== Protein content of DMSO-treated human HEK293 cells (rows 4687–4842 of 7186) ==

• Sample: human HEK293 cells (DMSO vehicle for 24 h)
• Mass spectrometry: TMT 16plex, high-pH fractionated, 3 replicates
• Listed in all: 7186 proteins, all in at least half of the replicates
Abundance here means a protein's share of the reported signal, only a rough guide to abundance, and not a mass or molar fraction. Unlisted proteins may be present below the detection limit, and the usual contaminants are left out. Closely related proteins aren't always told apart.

{"gene": "ENTR1", "protein": "Endosome-associated-trafficking regulator 1", "abundance (ppm)": 37}
{"gene": "TMEM192", "protein": "Transmembrane protein 192", "abundance (ppm)": 37}
{"gene": "TRAPPC2L", "protein": "Trafficking protein particle complex subunit 2-like protein", "abundance (ppm)": 37}
{"gene": "PPP6R2", "protein": "Serine/threonine-protein phosphatase 6 regulatory subunit 2", "abundance (ppm)": 37}
{"gene": "ORC6", "protein": "Origin recognition complex subunit 6", "abundance (ppm)": 37}
{"gene": "CA13", "protein": "Carbonic anhydrase 13", "abundance (ppm)": 37}
{"gene": "UTP23", "protein": "rRNA-processing protein UTP23 homolog", "abundance (ppm)": 36}
{"gene": "PHKA2", "protein": "Phosphorylase b kinase regulatory subunit alpha, liver isoform", "abundance (ppm)": 36}
{"gene": "PCYT1A", "protein": "Choline-phosphate cytidylyltransferase A", "abundance (ppm)": 36}
{"gene": "PUDP", "protein": "Pseudouridine-5'-phosphatase", "abundance (ppm)": 36}
{"gene": "MICU2", "protein": "Calcium uptake protein 2, mitochondrial", "abundance (ppm)": 36}
{"gene": "TDRD3", "protein": "Tudor domain-containing protein 3", "abundance (ppm)": 36}
{"gene": "SSR4", "protein": "Translocon-associated protein subunit delta", "abundance (ppm)": 36}
{"gene": "MRPL43", "protein": "Large ribosomal subunit protein mL43", "abundance (ppm)": 36}
{"gene": "MTMR9", "protein": "Myotubularin-related protein 9", "abundance (ppm)": 36}
{"gene": "TIMM17B", "protein": "Mitochondrial import inner membrane translocase subunit Tim17-B", "abundance (ppm)": 36}
{"gene": "COL14A1", "protein": "Collagen alpha-1(XIV) chain", "abundance (ppm)": 36}
{"gene": "MRPS12", "protein": "Small ribosomal subunit protein uS12m", "abundance (ppm)": 36}
{"gene": "NUDT4", "protein": "Diphosphoinositol polyphosphate phosphohydrolase 2", "abundance (ppm)": 36}
{"gene": "UBQLN4", "protein": "Ubiquilin-4", "abundance (ppm)": 36}
{"gene": "BANF1", "protein": "Barrier-to-autointegration factor", "abundance (ppm)": 36}
{"gene": "DCP1B", "protein": "mRNA-decapping enzyme 1B", "abundance (ppm)": 36}
{"gene": "ARL2BP", "protein": "ADP-ribosylation factor-like protein 2-binding protein", "abundance (ppm)": 36}
{"gene": "GSTT2B/GSTT2", "protein": "Glutathione S-transferase theta-2B", "abundance (ppm)": 36}
{"gene": "DOCK9", "protein": "Dedicator of cytokinesis protein 9", "abundance (ppm)": 36}
{"gene": "ATP13A2", "protein": "Polyamine-transporting ATPase 13A2", "abundance (ppm)": 36}
{"gene": "CIAO3", "protein": "Cytosolic iron-sulfur assembly component 3", "abundance (ppm)": 36}
{"gene": "CASTOR2", "protein": "Cytosolic arginine sensor for mTORC1 subunit 2", "abundance (ppm)": 36}
{"gene": "ERI1", "protein": "3'-5' exoribonuclease 1", "abundance (ppm)": 36}
{"gene": "PTTG1IP", "protein": "Pituitary tumor-transforming gene 1 protein-interacting protein", "abundance (ppm)": 36}
{"gene": "MUL1", "protein": "Mitochondrial ubiquitin ligase activator of NFKB 1", "abundance (ppm)": 36}
{"gene": "CDK8", "protein": "Cyclin-dependent kinase 8", "abundance (ppm)": 36}
{"gene": "CANT1", "protein": "Soluble calcium-activated nucleotidase 1", "abundance (ppm)": 36}
{"gene": "STK33", "protein": "Serine/threonine-protein kinase 33", "abundance (ppm)": 36}
{"gene": "UBAP1", "protein": "Ubiquitin-associated protein 1", "abundance (ppm)": 36}
{"gene": "COA1", "protein": "Cytochrome c oxidase assembly factor 1 homolog", "abundance (ppm)": 36}
{"gene": "OARD1", "protein": "ADP-ribose glycohydrolase OARD1", "abundance (ppm)": 36}
{"gene": "RAB31", "protein": "Ras-related protein Rab-31", "abundance (ppm)": 36}
{"gene": "WDR83", "protein": "WD repeat domain-containing protein 83", "abundance (ppm)": 36}
{"gene": "EYA3", "protein": "Protein phosphatase EYA3", "abundance (ppm)": 36}
{"gene": "BSDC1", "protein": "BSD domain-containing protein 1", "abundance (ppm)": 36}
{"gene": "UBAC1", "protein": "Ubiquitin-associated domain-containing protein 1", "abundance (ppm)": 36}
{"gene": "GAP43", "protein": "Neuromodulin", "abundance (ppm)": 36}
{"gene": "NBEA", "protein": "Neurobeachin", "abundance (ppm)": 36}
{"gene": "B3GAT3", "protein": "Galactosylgalactosylxylosylprotein 3-beta-glucuronosyltransferase 3", "abundance (ppm)": 36}
{"gene": "UBR3", "protein": "E3 ubiquitin-protein ligase UBR3", "abundance (ppm)": 35}
{"gene": "FTH1", "protein": "Ferritin heavy chain", "abundance (ppm)": 35}
{"gene": "MLF2", "protein": "Myeloid leukemia factor 2", "abundance (ppm)": 35}
{"gene": "SNX12", "protein": "Sorting nexin-12", "abundance (ppm)": 35}
{"gene": "SERPINB2", "protein": "Plasminogen activator inhibitor 2", "abundance (ppm)": 35}
{"gene": "SLC25A19", "protein": "Mitochondrial thiamine pyrophosphate carrier", "abundance (ppm)": 35}
{"gene": "RPAIN", "protein": "RPA-interacting protein", "abundance (ppm)": 35}
{"gene": "TRIM27", "protein": "Zinc finger protein RFP", "abundance (ppm)": 35}
{"gene": "CDR2", "protein": "Cerebellar degeneration-related protein 2", "abundance (ppm)": 35}
{"gene": "INPP1", "protein": "Inositol polyphosphate 1-phosphatase", "abundance (ppm)": 35}
{"gene": "ACOT13", "protein": "Acyl-coenzyme A thioesterase 13", "abundance (ppm)": 35}
{"gene": "MAZ", "protein": "Myc-associated zinc finger protein", "abundance (ppm)": 35}
{"gene": "RBMS2", "protein": "RNA-binding motif, single-stranded-interacting protein 2", "abundance (ppm)": 35}
{"gene": "CYLD", "protein": "Ubiquitin carboxyl-terminal hydrolase CYLD", "abundance (ppm)": 35}
{"gene": "NUMBL", "protein": "Numb-like protein", "abundance (ppm)": 35}
{"gene": "KIAA1217", "protein": "Sickle tail protein homolog", "abundance (ppm)": 35}
{"gene": "LIMD1", "protein": "LIM domain-containing protein 1", "abundance (ppm)": 35}
{"gene": "NRP1", "protein": "Neuropilin-1", "abundance (ppm)": 35}
{"gene": "ANAPC10", "protein": "Anaphase-promoting complex subunit 10", "abundance (ppm)": 35}
{"gene": "DNAJC12", "protein": "DnaJ homolog subfamily C member 12", "abundance (ppm)": 35}
{"gene": "PXMP2", "protein": "Peroxisomal membrane protein 2", "abundance (ppm)": 35}
{"gene": "SLC25A20", "protein": "Mitochondrial carnitine/acylcarnitine carrier protein", "abundance (ppm)": 35}
{"gene": "RWDD4", "protein": "RWD domain-containing protein 4", "abundance (ppm)": 35}
{"gene": "AKAP11", "protein": "A-kinase anchor protein 11", "abundance (ppm)": 35}
{"gene": "RHOB", "protein": "Rho-related GTP-binding protein RhoB", "abundance (ppm)": 35}
{"gene": "TAB2", "protein": "TGF-beta-activated kinase 1 and MAP3K7-binding protein 2", "abundance (ppm)": 35}
{"gene": "LIMD2", "protein": "LIM domain-containing protein 2", "abundance (ppm)": 35}
{"gene": "QDPR", "protein": "Dihydropteridine reductase", "abundance (ppm)": 35}
{"gene": "SNAPIN", "protein": "SNARE-associated protein Snapin", "abundance (ppm)": 35}
{"gene": "PPP1R14B", "protein": "Protein phosphatase 1 regulatory subunit 14B", "abundance (ppm)": 35}
{"gene": "QPCTL", "protein": "Glutaminyl-peptide cyclotransferase-like protein", "abundance (ppm)": 35}
{"gene": "MSTO1", "protein": "Protein misato homolog 1", "abundance (ppm)": 35}
{"gene": "CASP2", "protein": "Caspase-2", "abundance (ppm)": 35}
{"gene": "SLC30A1", "protein": "Proton-coupled zinc antiporter SLC30A1", "abundance (ppm)": 35}
{"gene": "CDC37L1", "protein": "Hsp90 co-chaperone Cdc37-like 1", "abundance (ppm)": 35}
{"gene": "SNIP1", "protein": "Smad nuclear-interacting protein 1", "abundance (ppm)": 35}
{"gene": "CTBP1", "protein": "C-terminal-binding protein 1", "abundance (ppm)": 35}
{"gene": "NBEAL1", "protein": "Neurobeachin-like protein 1", "abundance (ppm)": 35}
{"gene": "SREK1IP1", "protein": "Protein SREK1IP1", "abundance (ppm)": 35}
{"gene": "PDP1", "protein": "[Pyruvate dehydrogenase [acetyl-transferring]]-phosphatase 1, mitochondrial", "abundance (ppm)": 35}
{"gene": "C2CD2L", "protein": "Phospholipid transfer protein C2CD2L", "abundance (ppm)": 35}
{"gene": "STX17", "protein": "Syntaxin-17", "abundance (ppm)": 35}
{"gene": "SMPDL3A", "protein": "Cyclic GMP-AMP phosphodiesterase SMPDL3A", "abundance (ppm)": 35}
{"gene": "OTUD7B", "protein": "OTU domain-containing protein 7B", "abundance (ppm)": 35}
{"gene": "TMEM87A", "protein": "Transmembrane protein 87A", "abundance (ppm)": 35}
{"gene": "IRF3", "protein": "Interferon regulatory factor 3", "abundance (ppm)": 35}
{"gene": "PET100", "protein": "Protein PET100 homolog, mitochondrial", "abundance (ppm)": 35}
{"gene": "FBXO11", "protein": "F-box only protein 11", "abundance (ppm)": 35}
{"gene": "ZNRF2", "protein": "E3 ubiquitin-protein ligase ZNRF2", "abundance (ppm)": 35}
{"gene": "GTF2H3", "protein": "General transcription factor IIH subunit 3", "abundance (ppm)": 35}
{"gene": "ZDBF2", "protein": "DBF4-type zinc finger-containing protein 2", "abundance (ppm)": 35}
{"gene": "ZNF384", "protein": "Zinc finger protein 384", "abundance (ppm)": 34}
{"gene": "TDRP", "protein": "Testis development-related protein", "abundance (ppm)": 34}
{"gene": "BLTP2", "protein": "Bridge-like lipid transfer protein family member 2", "abundance (ppm)": 34}
{"gene": "REL", "protein": "Proto-oncogene c-Rel", "abundance (ppm)": 34}
{"gene": "TNIP1", "protein": "TNFAIP3-interacting protein 1", "abundance (ppm)": 34}
{"gene": "MT-ND5", "protein": "NADH-ubiquinone oxidoreductase chain 5", "abundance (ppm)": 34}
{"gene": "PPP2R2D", "protein": "Serine/threonine-protein phosphatase 2A 55 kDa regulatory subunit B delta isoform", "abundance (ppm)": 34}
{"gene": "PPP1R11", "protein": "E3 ubiquitin-protein ligase PPP1R11", "abundance (ppm)": 34}
{"gene": "ABCB11", "protein": "Bile salt export pump", "abundance (ppm)": 34}
{"gene": "WASHC3", "protein": "WASH complex subunit 3", "abundance (ppm)": 34}
{"gene": "TMEM263", "protein": "Transmembrane protein 263", "abundance (ppm)": 34}
{"gene": "WRAP73", "protein": "WD repeat-containing protein WRAP73", "abundance (ppm)": 34}
{"gene": "SLC6A15", "protein": "Sodium-dependent neutral amino acid transporter B(0)AT2", "abundance (ppm)": 34}
{"gene": "ZDHHC13", "protein": "Palmitoyltransferase ZDHHC13", "abundance (ppm)": 34}
{"gene": "ZNF143", "protein": "Zinc finger protein 143", "abundance (ppm)": 34}
{"gene": "STAT2", "protein": "Signal transducer and activator of transcription 2", "abundance (ppm)": 34}
{"gene": "PTMS", "protein": "Parathymosin", "abundance (ppm)": 34}
{"gene": "MVB12A", "protein": "Multivesicular body subunit 12A", "abundance (ppm)": 34}
{"gene": "SDC2", "protein": "Syndecan-2", "abundance (ppm)": 34}
{"gene": "RAVER2", "protein": "Ribonucleoprotein PTB-binding 2", "abundance (ppm)": 34}
{"gene": "TASOR2", "protein": "Protein TASOR 2", "abundance (ppm)": 34}
{"gene": "ENOPH1", "protein": "Enolase-phosphatase E1", "abundance (ppm)": 34}
{"gene": "HDHD2", "protein": "Haloacid dehalogenase-like hydrolase domain-containing protein 2", "abundance (ppm)": 34}
{"gene": "MEN1", "protein": "Menin", "abundance (ppm)": 34}
{"gene": "ZNRD2", "protein": "Protein ZNRD2", "abundance (ppm)": 34}
{"gene": "TADA3", "protein": "Transcriptional adapter 3", "abundance (ppm)": 34}
{"gene": "AGTPBP1", "protein": "Cytosolic carboxypeptidase 1", "abundance (ppm)": 34}
{"gene": "MCM10", "protein": "Protein MCM10 homolog", "abundance (ppm)": 34}
{"gene": "TRMT13", "protein": "tRNA:m(4)X modification enzyme TRM13 homolog", "abundance (ppm)": 34}
{"gene": "REEP4", "protein": "Receptor expression-enhancing protein 4", "abundance (ppm)": 34}
{"gene": "IMP4", "protein": "U3 small nucleolar ribonucleoprotein protein IMP4", "abundance (ppm)": 34}
{"gene": "TMEM205", "protein": "Transmembrane protein 205", "abundance (ppm)": 34}
{"gene": "PECR", "protein": "Peroxisomal trans-2-enoyl-CoA reductase", "abundance (ppm)": 34}
{"gene": "SELENBP1", "protein": "Methanethiol oxidase", "abundance (ppm)": 34}
{"gene": "LLPH", "protein": "Protein LLP homolog", "abundance (ppm)": 34}
{"gene": "DUSP11", "protein": "RNA/RNP complex-1-interacting phosphatase", "abundance (ppm)": 34}
{"gene": "MADD", "protein": "MAP kinase-activating death domain protein", "abundance (ppm)": 34}
{"gene": "UNC13B", "protein": "Protein unc-13 homolog B", "abundance (ppm)": 34}
{"gene": "ZC3H8", "protein": "Zinc finger CCCH domain-containing protein 8", "abundance (ppm)": 34}
{"gene": "KDM5A", "protein": "Lysine-specific demethylase 5A", "abundance (ppm)": 34}
{"gene": "INTS2", "protein": "Integrator complex subunit 2", "abundance (ppm)": 34}
{"gene": "RTL8C/RTL8B", "protein": "Retrotransposon Gag-like protein 8C", "abundance (ppm)": 34}
{"gene": "PYROXD1", "protein": "Pyridine nucleotide-disulfide oxidoreductase domain-containing protein 1", "abundance (ppm)": 34}
{"gene": "CLDND1", "protein": "Claudin domain-containing protein 1", "abundance (ppm)": 34}
{"gene": "ZHX2", "protein": "Zinc fingers and homeoboxes protein 2", "abundance (ppm)": 34}
{"gene": "TIMM9", "protein": "Mitochondrial import inner membrane translocase subunit Tim9", "abundance (ppm)": 33}
{"gene": "NARF", "protein": "Nuclear prelamin A recognition factor", "abundance (ppm)": 33}
{"gene": "MET", "protein": "Hepatocyte growth factor receptor", "abundance (ppm)": 33}
{"gene": "KDM1B", "protein": "Lysine-specific histone demethylase 2", "abundance (ppm)": 33}
{"gene": "TRABD", "protein": "TraB domain-containing protein", "abundance (ppm)": 33}
{"gene": "BECN1", "protein": "Beclin-1", "abundance (ppm)": 33}
{"gene": "BRCC3", "protein": "Lys-63-specific deubiquitinase BRCC36", "abundance (ppm)": 33}
{"gene": "MT1X/MT2A/MT1G", "protein": "Metallothionein-1X", "abundance (ppm)": 33}
{"gene": "ARV1", "protein": "Protein ARV1", "abundance (ppm)": 33}
{"gene": "PRMT7", "protein": "Protein arginine N-methyltransferase 7", "abundance (ppm)": 33}
{"gene": "ANKRD50", "protein": "Ankyrin repeat domain-containing protein 50", "abundance (ppm)": 33}
{"gene": "GRB10", "protein": "Growth factor receptor-bound protein 10", "abundance (ppm)": 33}
{"gene": "MIEF1", "protein": "Mitochondrial dynamics protein MIEF1", "abundance (ppm)": 33}
{"gene": "CCP110", "protein": "Centriolar coiled-coil protein of 110 kDa", "abundance (ppm)": 33}
{"gene": "DIP2A", "protein": "Disco-interacting protein 2 homolog A", "abundance (ppm)": 33}